Drosophila melanogaster Dmel\CG1092, RE36666p [Q9VMZ9]

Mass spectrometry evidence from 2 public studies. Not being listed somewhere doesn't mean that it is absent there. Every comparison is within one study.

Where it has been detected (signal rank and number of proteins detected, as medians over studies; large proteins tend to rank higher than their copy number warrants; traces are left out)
- prepupa [no. 3000 of 6900 (1 study)]
- larva [no. 3000 of 5000 (1 study)]

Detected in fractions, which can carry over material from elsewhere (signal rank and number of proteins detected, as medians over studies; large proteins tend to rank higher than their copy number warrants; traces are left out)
- L2-4 cells, final pellet [no. 630 of 3300 (1 study)]
- L2-4 cells, soluble nuclear extract [no. 700 of 3800 (1 study)]
- L2-4 cells, membranes [no. 770 of 3900 (1 study)]